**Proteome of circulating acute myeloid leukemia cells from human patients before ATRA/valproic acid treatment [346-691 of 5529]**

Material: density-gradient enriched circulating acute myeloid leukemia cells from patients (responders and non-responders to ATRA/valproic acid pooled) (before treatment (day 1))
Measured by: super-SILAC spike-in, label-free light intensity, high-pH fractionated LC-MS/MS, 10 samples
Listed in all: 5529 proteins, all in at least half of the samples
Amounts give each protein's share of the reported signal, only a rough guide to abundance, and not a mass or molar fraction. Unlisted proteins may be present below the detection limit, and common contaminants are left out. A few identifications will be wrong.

| rank | symbol | abundance (%) |
| --- | --- | --- |
| 346 | CCT4 | 0.048 |
| 347 | SMARCC2 | 0.048 |
| 348 | SERPINA1 | 0.048 |
| 349 | RPL18 | 0.048 |
| 350 | SMC3 | 0.048 |
| 351 | SQOR | 0.048 |
| 352 | TPM4 | 0.048 |
| 353 | PSME1 | 0.048 |
| 354 | SNRNP70 | 0.048 |
| 355 | RPS9 | 0.048 |
| 356 | STIP1 | 0.047 |
| 357 | CTSC | 0.047 |
| 358 | SRSF7 | 0.047 |
| 359 | MCM4 | 0.047 |
| 360 | ARF1 | 0.047 |
| 361 | ATP2A2 | 0.047 |
| 362 | CAPG | 0.047 |
| 363 | RPS13 | 0.047 |
| 364 | FH | 0.047 |
| 365 | ALDOC | 0.047 |
| 366 | DDX1 | 0.046 |
| 367 | VPS35 | 0.046 |
| 368 | MCM2 | 0.046 |
| 369 | LMAN2 | 0.046 |
| 370 | NAPA | 0.046 |
| 371 | HSD17B4 | 0.046 |
| 372 | RAB7A | 0.046 |
| 373 | LONP1 | 0.046 |
| 374 | SEPTIN1 | 0.045 |
| 375 | SAFB | 0.045 |
| 376 | SSRP1 | 0.045 |
| 377 | PML | 0.045 |
| 378 | H1-10 | 0.045 |
| 379 | RPS16 | 0.044 |
| 380 | DDX39A | 0.044 |
| 381 | RHOA | 0.044 |
| 382 | NSF | 0.044 |
| 383 | SF3A3 | 0.044 |
| 384 | SMARCA5 | 0.043 |
| 385 | SF3A1 | 0.043 |
| 386 | TRA2B | 0.043 |
| 387 | VCL | 0.043 |
| 388 | ARPC2 | 0.043 |
| 389 | RPL8 | 0.043 |
| 390 | U2AF1 | 0.043 |
| 391 | MCM7 | 0.043 |
| 392 | MYB | 0.043 |
| 393 | COPB1 | 0.043 |
| 394 | NME2 | 0.043 |
| 395 | PEBP1 | 0.043 |
| 396 | BCAP31 | 0.042 |
| 397 | RUVBL2 | 0.042 |
| 398 | XPO1 | 0.042 |
| 399 | ATP1A1 | 0.042 |
| 400 | YWHAB | 0.042 |
| 401 | ATP5PD | 0.042 |
| 402 | ATP5F1C | 0.042 |
| 403 | RPS17 | 0.042 |
| 404 | HNRNPDL | 0.042 |
| 405 | CAPZB | 0.042 |
| 406 | ECHS1 | 0.042 |
| 407 | SRP14 | 0.042 |
| 408 | LTA4H | 0.042 |
| 409 | PYGL | 0.041 |
| 410 | H1-0 | 0.041 |
| 411 | GATD3 | 0.041 |
| 412 | RPS15A | 0.041 |
| 413 | RPL6 | 0.041 |
| 414 | RPL12 | 0.041 |
| 415 | CPNE3 | 0.041 |
| 416 | PLIN3 | 0.041 |
| 417 | HLA-DRB1 | 0.041 |
| 418 | SOD1 | 0.041 |
| 419 | RPL11 | 0.041 |
| 420 | RPL22 | 0.04 |
| 421 | RPS28 | 0.04 |
| 422 | RPL23 | 0.04 |
| 423 | SLC33A1 | 0.04 |
| 424 | RPL13A | 0.04 |
| 425 | COX5A | 0.04 |
| 426 | SHMT2 | 0.04 |
| 427 | ATP2A3 | 0.04 |
| 428 | TOP1 | 0.04 |
| 429 | RUVBL1 | 0.04 |
| 430 | RTCB | 0.04 |
| 431 | DDB1 | 0.04 |
| 432 | ETFB | 0.04 |
| 433 | H1-4 | 0.04 |
| 434 | TARDBP | 0.04 |
| 435 | IFI16 | 0.04 |
| 436 | CAPN1 | 0.04 |
| 437 | PNP | 0.04 |
| 438 | RBM39 | 0.039 |
| 439 | PSME2 | 0.039 |
| 440 | LUC7L2 | 0.039 |
| 441 | DECR1 | 0.039 |
| 442 | RAB14 | 0.039 |
| 443 | HYOU1 | 0.039 |
| 444 | SCCPDH | 0.039 |
| 445 | COPB2 | 0.039 |
| 446 | LAMP1 | 0.039 |
| 447 | GMFG | 0.039 |
| 448 | RPL17 | 0.039 |
| 449 | G6PD | 0.038 |
| 450 | PUF60 | 0.038 |
| 451 | PFKL | 0.038 |
| 452 | DLST | 0.038 |
| 453 | PARK7 | 0.038 |
| 454 | CAPNS1 | 0.038 |
| 455 | RPS14 | 0.038 |
| 456 | ATL3 | 0.038 |
| 457 | FLNB | 0.038 |
| 458 | PDHB | 0.037 |
| 459 | AIFM1 | 0.037 |
| 460 | COPG1 | 0.037 |
| 461 | FUBP1 | 0.037 |
| 462 | PABPN1/BCL2L2 | 0.037 |
| 463 | ALYREF | 0.037 |
| 464 | EIF3B | 0.037 |
| 465 | ESYT2 | 0.037 |
| 466 | RAB1A | 0.037 |
| 467 | UNC13D | 0.036 |
| 468 | OGDH | 0.036 |
| 469 | ARL6IP5 | 0.036 |
| 470 | TOR1AIP1 | 0.036 |
| 471 | LAMP2 | 0.036 |
| 472 | SRRT | 0.036 |
| 473 | ANP32B | 0.035 |
| 474 | DDX5 | 0.035 |
| 475 | DOCK2 | 0.035 |
| 476 | RPL9 | 0.035 |
| 477 | HLA-B | 0.035 |
| 478 | ARPC5 | 0.035 |
| 479 | CA2 | 0.035 |
| 480 | AP2A1 | 0.035 |
| 481 | DKC1 | 0.035 |
| 482 | ATP5PB | 0.035 |
| 483 | AP2B1 | 0.035 |
| 484 | COX4I1 | 0.034 |
| 485 | ACADM | 0.034 |
| 486 | LMNA | 0.034 |
| 487 | PPT1 | 0.034 |
| 488 | MTHFD1 | 0.034 |
| 489 | DYSF | 0.034 |
| 490 | EPRS1 | 0.034 |
| 491 | PDS5B | 0.034 |
| 492 | MBOAT7 | 0.033 |
| 493 | SNRPE | 0.033 |
| 494 | ADAR | 0.033 |
| 495 | KHDRBS1 | 0.033 |
| 496 | HDAC1 | 0.033 |
| 497 | PSPC1 | 0.033 |
| 498 | GNB2 | 0.033 |
| 499 | PPP2R1A | 0.033 |
| 500 | RAP1B/RAP1BL | 0.033 |
| 501 | NPC2 | 0.033 |
| 502 | RAB27A | 0.033 |
| 503 | TXN | 0.033 |
| 504 | SEPTIN7 | 0.033 |
| 505 | SSBP1 | 0.033 |
| 506 | GTF2I | 0.033 |
| 507 | SMARCA2 | 0.033 |
| 508 | HSD17B11 | 0.032 |
| 509 | PTMA | 0.032 |
| 510 | RPL21 | 0.032 |
| 511 | MCM5 | 0.032 |
| 512 | SNRPD2 | 0.032 |
| 513 | BPI | 0.032 |
| 514 | RBM3 | 0.032 |
| 515 | MTA2 | 0.032 |
| 516 | PCNA | 0.032 |
| 517 | RPL14 | 0.032 |
| 518 | ATP6V1A | 0.032 |
| 519 | MOGS | 0.032 |
| 520 | SNRPB | 0.032 |
| 521 | OPA1 | 0.032 |
| 522 | EEF1D | 0.031 |
| 523 | RPS12 | 0.031 |
| 524 | DDX3X | 0.031 |
| 525 | VAT1 | 0.031 |
| 526 | DARS1 | 0.031 |
| 527 | RPL27A | 0.031 |
| 528 | HEXB | 0.031 |
| 529 | RSL1D1 | 0.031 |
| 530 | PSMA7 | 0.031 |
| 531 | STOML2 | 0.031 |
| 532 | ATP5MF | 0.031 |
| 533 | MYO18A | 0.031 |
| 534 | RPL24 | 0.031 |
| 535 | FASN | 0.03 |
| 536 | CORO1C | 0.03 |
| 537 | HSPA4 | 0.03 |
| 538 | ARHGAP1 | 0.03 |
| 539 | SF1 | 0.03 |
| 540 | PSMA1 | 0.03 |
| 541 | MAGOHB | 0.03 |
| 542 | DLAT | 0.03 |
| 543 | RPS10 | 0.03 |
| 544 | ANPEP | 0.029 |
| 545 | DDX21 | 0.029 |
| 546 | CAND1 | 0.029 |
| 547 | U2SURP | 0.029 |
| 548 | USP7 | 0.029 |
| 549 | PPA2 | 0.029 |
| 550 | ETHE1 | 0.029 |
| 551 | IARS2 | 0.029 |
| 552 | HCFC1 | 0.029 |
| 553 | RPS25 | 0.029 |
| 554 | THRAP3 | 0.029 |
| 555 | PDCD4 | 0.029 |
| 556 | DAZAP1 | 0.029 |
| 557 | DYNLL1 | 0.028 |
| 558 | LMAN1 | 0.028 |
| 559 | CDC5L | 0.028 |
| 560 | EIF3L | 0.028 |
| 561 | GPD2 | 0.028 |
| 562 | MLEC | 0.028 |
| 563 | DPYSL2 | 0.028 |
| 564 | UQCRB | 0.028 |
| 565 | VARS1 | 0.027 |
| 566 | LAP3 | 0.027 |
| 567 | ERLIN1 | 0.027 |
| 568 | IFI30 | 0.027 |
| 569 | ACIN1 | 0.027 |
| 570 | XRN2 | 0.027 |
| 571 | PDHA1 | 0.027 |
| 572 | RHOG | 0.027 |
| 573 | SRSF9 | 0.027 |
| 574 | SNRPA1 | 0.027 |
| 575 | API5 | 0.027 |
| 576 | RPS20 | 0.027 |
| 577 | RTRAF | 0.027 |
| 578 | RBBP7 | 0.027 |
| 579 | EIF3D | 0.027 |
| 580 | ERP44 | 0.027 |
| 581 | RBM14 | 0.027 |
| 582 | EEF1B2 | 0.027 |
| 583 | RPS15 | 0.027 |
| 584 | RPL26 | 0.027 |
| 585 | SERBP1 | 0.026 |
| 586 | NUP93 | 0.026 |
| 587 | COX6B1 | 0.026 |
| 588 | THBS1 | 0.026 |
| 589 | LRRC59 | 0.026 |
| 590 | YWHAH | 0.026 |
| 591 | CTBP1 | 0.026 |
| 592 | TMEM43 | 0.026 |
| 593 | PDS5A | 0.026 |
| 594 | CBX5 | 0.026 |
| 595 | TMED10 | 0.026 |
| 596 | MYO1F | 0.026 |
| 597 | CTSB | 0.026 |
| 598 | IPO5 | 0.026 |
| 599 | PTPN6 | 0.026 |
| 600 | CTSA | 0.026 |
| 601 | HEXA | 0.026 |
| 602 | ST13/ST13P4/ST13P5 | 0.026 |
| 603 | ALDH2 | 0.025 |
| 604 | RANBP2 | 0.025 |
| 605 | ELAVL1 | 0.025 |
| 606 | RTN4 | 0.025 |
| 607 | RPS26/RPS26P11 | 0.025 |
| 608 | EIF3C/EIF3CL | 0.025 |
| 609 | EWSR1 | 0.025 |
| 610 | ANKMY2 | 0.025 |
| 611 | PGM2 | 0.025 |
| 612 | DNM2 | 0.025 |
| 613 | CLTA | 0.025 |
| 614 | HSD17B12 | 0.025 |
| 615 | MTDH | 0.025 |
| 616 | CCAR1 | 0.025 |
| 617 | ATIC | 0.025 |
| 618 | RPL18A | 0.025 |
| 619 | CELF2 | 0.024 |
| 620 | EZR | 0.024 |
| 621 | PDCD6 | 0.024 |
| 622 | UQCRFS1/UQCRFS1P1 | 0.024 |
| 623 | RCC1 | 0.024 |
| 624 | ERAP1 | 0.024 |
| 625 | PSMA4 | 0.024 |
| 626 | PAICS | 0.024 |
| 627 | ESD | 0.024 |
| 628 | CD44 | 0.024 |
| 629 | DNAJC8 | 0.024 |
| 630 | PRKCB | 0.024 |
| 631 | ATP6V1B2 | 0.024 |
| 632 | CYC1 | 0.024 |
| 633 | IDH3A | 0.024 |
| 634 | SURF4 | 0.024 |
| 635 | BLVRB | 0.024 |
| 636 | RPL15 | 0.024 |
| 637 | CDC37 | 0.024 |
| 638 | TXNDC5 | 0.024 |
| 639 | BUB3 | 0.024 |
| 640 | ERO1A | 0.024 |
| 641 | RAD50 | 0.024 |
| 642 | MIF | 0.024 |
| 643 | RBM25 | 0.024 |
| 644 | KARS1 | 0.024 |
| 645 | GRHPR | 0.023 |
| 646 | PSMD2 | 0.023 |
| 647 | STT3A | 0.023 |
| 648 | CBX1 | 0.023 |
| 649 | ARPC4 | 0.023 |
| 650 | SARNP | 0.023 |
| 651 | NDUFV1 | 0.023 |
| 652 | SEC22B | 0.023 |
| 653 | C1QBP | 0.023 |
| 654 | FKBP5 | 0.023 |
| 655 | LSP1 | 0.023 |
| 656 | EIF2S3/EIF2S3B | 0.023 |
| 657 | TOMM70 | 0.023 |
| 658 | LYN | 0.023 |
| 659 | NDUFA9 | 0.023 |
| 660 | TRAP1 | 0.023 |
| 661 | GUSB | 0.023 |
| 662 | RNPS1 | 0.023 |
| 663 | APRT | 0.023 |
| 664 | HM13 | 0.023 |
| 665 | CAPZA2 | 0.023 |
| 666 | PSMA2 | 0.023 |
| 667 | CDC42 | 0.022 |
| 668 | SRSF6 | 0.022 |
| 669 | RPL38 | 0.022 |
| 670 | ADPGK | 0.022 |
| 671 | POLR2A | 0.022 |
| 672 | ARL8B | 0.022 |
| 673 | RAB2A | 0.022 |
| 674 | STXBP2 | 0.022 |
| 675 | SH3BGRL3 | 0.022 |
| 676 | DDX46 | 0.022 |
| 677 | BCLAF1 | 0.022 |
| 678 | SLC25A24 | 0.022 |
| 679 | PRPF6 | 0.022 |
| 680 | CD14 | 0.022 |
| 681 | SMCHD1 | 0.022 |
| 682 | ABHD10 | 0.022 |
| 683 | DPP7 | 0.022 |
| 684 | EIF4G1 | 0.022 |
| 685 | EIF3E | 0.021 |
| 686 | NAT10 | 0.021 |
| 687 | PSIP1 | 0.021 |
| 688 | PDCD6IP | 0.021 |
| 689 | GCN1 | 0.021 |
| 690 | MTCH2 | 0.021 |
| 691 | IMPDH2 | 0.021 |